# Solanum lycopersicum LOC101249137 – Aminomethyltransferase

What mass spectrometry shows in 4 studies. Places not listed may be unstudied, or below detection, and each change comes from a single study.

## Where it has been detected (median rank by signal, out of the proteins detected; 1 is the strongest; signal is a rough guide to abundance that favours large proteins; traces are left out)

leaf [no. 56 of 2100 (1 study)]
stamen [no. 190 of 2100 (1 study)]

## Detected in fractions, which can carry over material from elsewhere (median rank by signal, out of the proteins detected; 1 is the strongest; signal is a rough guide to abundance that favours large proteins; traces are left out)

leaf, apoplast [no. 150 of 520 (1 study)]
phloem exudate [no. 550 of 1900 (1 study)]